== Mannonic acid ==

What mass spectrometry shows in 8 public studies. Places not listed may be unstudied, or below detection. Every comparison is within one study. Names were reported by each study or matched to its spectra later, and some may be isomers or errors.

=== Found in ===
- leaf (Arabidopsis thaliana); 1 study
- seedling shoots (Arabidopsis thaliana); 1 study
- fruit (Fragaria x ananassa); 1 study
- blood serum (Homo sapiens); 1 study
- blood serum (Homo sapiens with Plasmodium falciparum); 1 study
- feces (Homo sapiens); 1 study
- leaf (Lactuca sativa); 1 study
- pupa (Megachile rotundata); 1 study
- cecal contents (Mus musculus with Bacteroides thetaiotaomicron with Clostridium sporogenes with Escherichia coli); 1 study
- cecal contents (Mus musculus with Bacteroides thetaiotaomicron with Clostridium sporogenes with Escherichia coli with Clostridioides difficile); 1 study
- leaf (Ocimum basilicum); 1 study
- whole plant (Oryza sativa); 1 study
- fruit (Solanum lycopersicum); 1 study

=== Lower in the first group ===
- wild-type vs toxin-deficient C. difficile R20291 infection, in cecal contents of gnotobiotic Swiss Webster mice colonized with B. thetaiotaomicron, C. sporogenes and E. coli: 2.5-fold (n=5)